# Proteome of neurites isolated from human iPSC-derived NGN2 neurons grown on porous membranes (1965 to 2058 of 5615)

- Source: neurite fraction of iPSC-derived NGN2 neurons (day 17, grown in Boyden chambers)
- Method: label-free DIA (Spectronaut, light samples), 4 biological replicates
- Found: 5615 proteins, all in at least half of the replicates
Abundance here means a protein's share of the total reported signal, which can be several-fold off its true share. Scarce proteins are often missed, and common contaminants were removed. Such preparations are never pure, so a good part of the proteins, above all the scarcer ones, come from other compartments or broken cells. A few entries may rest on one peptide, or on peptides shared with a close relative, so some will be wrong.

Rank	Gene	Protein	Abundance (ppm)
1965	HCCS	Holocytochrome c-type synthase	60
1966	MRPS27	Small ribosomal subunit protein mS27	60
1967	BPGM	Bisphosphoglycerate mutase	60
1968	EDF1	Endothelial differentiation-related factor 1	60
1969	DDHD1	Phospholipase DDHD1	60
1970	ARFGAP1	ADP-ribosylation factor GTPase-activating protein 1	60
1971	UBE3A	Ubiquitin-protein ligase E3A	60
1972	APOOL	MICOS complex subunit MIC27	60
1973	RTCB	RNA-splicing ligase RtcB homolog	60
1974	DPP10	Inactive dipeptidyl peptidase 10	60
1975	TANC2	Protein TANC2	59
1976	ACTG1	Actin, cytoplasmic 2	59
1977	SMAD4	Mothers against decapentaplegic homolog 4	59
1978	SYN3	Synapsin-3	59
1979	ATG7	Ubiquitin-like modifier-activating enzyme ATG7	59
1980	CACNA1B	Voltage-dependent N-type calcium channel subunit alpha-1B	59
1981	THAP4	Peroxynitrite isomerase THAP4	59
1982	SNF8	Vacuolar-sorting protein SNF8	59
1983	PLCB1	1-phosphatidylinositol 4,5-bisphosphate phosphodiesterase beta-1	59
1984	ADAM10	Disintegrin and metalloproteinase domain-containing protein 10	59
1985	MYBBP1A	Myb-binding protein 1A	59
1986	NANS	N-acetylneuraminate-9-phosphate synthase	59
1987	MTPN	Myotrophin	59
1988	UNC13A	Protein unc-13 homolog A	59
1989	MDGA1	MAM domain-containing glycosylphosphatidylinositol anchor protein 1	59
1990	SDR39U1	Epimerase family protein SDR39U1	59
1991	TM9SF2	Transmembrane 9 superfamily member 2	59
1992	ELAVL4	ELAV-like protein 4	59
1993	COX7A2L	Cytochrome c oxidase subunit 7A2-like, mitochondrial	59
1994	CLTB	Clathrin light chain B	58
1995	TALDO1	Transaldolase	58
1996	CC2D1A	Coiled-coil and C2 domain-containing protein 1A	58
1997	PEX5	Peroxisomal targeting signal 1 receptor	58
1998	ACSL4	Long-chain-fatty-acid--CoA ligase 4	58
1999	CBR3	Carbonyl reductase [NADPH] 3	58
2000	CRAT	Carnitine O-acetyltransferase	58
2001	NHLRC2	NHL repeat-containing protein 2	58
2002	TRAPPC9	Trafficking protein particle complex subunit 9	58
2003	HSP90AA4P	Putative heat shock protein HSP 90-alpha A4	58
2004	CHCHD3	MICOS complex subunit MIC19	58
2005	RPS10	Small ribosomal subunit protein eS10	58
2006	SYT6	Synaptotagmin-6	58
2007	TMEM74B	Transmembrane protein 74B	58
2008	RBM12B	RNA-binding protein 12B	58
2009	SCRN3	Secernin-3	58
2010	ARHGEF10L	Rho guanine nucleotide exchange factor 10-like protein	58
2011	GOLT1B	Vesicle transport protein GOT1B	58
2012	ELMO2	Engulfment and cell motility protein 2	58
2013	NUDT16	U8 snoRNA-decapping enzyme	58
2014	SEC23A	Protein transport protein Sec23A	58
2015	SIRPA	Tyrosine-protein phosphatase non-receptor type substrate 1	58
2016	PLEKHA8P1/PLEKHA8	Putative protein PLEKHA9	58
2017	TMEM132E	Transmembrane protein 132E	58
2018	ABCF3	ATP-binding cassette sub-family F member 3	58
2019	MAT2A	S-adenosylmethionine synthase isoform type-2	58
2020	PRKCB	Protein kinase C beta type	58
2021	SEPTIN5	Septin-5	58
2022	STK32C	Serine/threonine-protein kinase 32C	58
2023	NUMBL	Numb-like protein	58
2024	RELA	Transcription factor p65	57
2025	MFSD10	Major facilitator superfamily domain-containing protein 10	57
2026	AMER2	APC membrane recruitment protein 2	57
2027	VPS25	Vacuolar protein-sorting-associated protein 25	57
2028	CNN3	Calponin-3	57
2029	MRPL39	Large ribosomal subunit protein mL39	57
2030	HSD17B7	3-keto-steroid reductase/17-beta-hydroxysteroid dehydrogenase 7	57
2031	RPL11	Large ribosomal subunit protein uL5	57
2032	KATNB1	Katanin p80 WD40 repeat-containing subunit B1	57
2033	CASKIN1	Caskin-1	57
2034	PRKAG2	5'-AMP-activated protein kinase subunit gamma-2	57
2035	NAV2	Neuron navigator 2	57
2036	FARP1	FERM, ARHGEF and pleckstrin domain-containing protein 1	57
2037	LYPLAL1	Lysophospholipase-like protein 1	57
2038	TPBGL	Trophoblast glycoprotein-like	57
2039	ZZEF1	Zinc finger ZZ-type and EF-hand domain-containing protein 1	57
2040	NLGN2	Neuroligin-2	57
2041	MVD	Diphosphomevalonate decarboxylase	57
2042	PPP6R1	Serine/threonine-protein phosphatase 6 regulatory subunit 1	57
2043	EVI5L	EVI5-like protein	57
2044	MT-ATP8	ATP synthase F(0) complex subunit 8	57
2045	XPO7	Exportin-7	57
2046	HIBADH	3-hydroxyisobutyrate dehydrogenase, mitochondrial	57
2047	MYO6	Unconventional myosin-VI	57
2048	NOP16	Nucleolar protein 16	57
2049	AAGAB	Alpha- and gamma-adaptin-binding protein p34	57
2050	DYNLL2	Dynein light chain 2, cytoplasmic	57
2051	CLPTM1	Putative lipid scramblase CLPTM1	57
2052	NDUFC2	NADH dehydrogenase [ubiquinone] 1 subunit C2	57
2053	KYAT3	Kynurenine--oxoglutarate transaminase 3	57
2054	CYP51A1	Lanosterol 14-alpha demethylase	57
2055	CERS6	Ceramide synthase 6	57
2056	MT-CO1	Cytochrome c oxidase subunit 1	57
2057	RPS15A	Small ribosomal subunit protein uS8	57
2058	VCPIP1	Deubiquitinating protein VCPIP1	57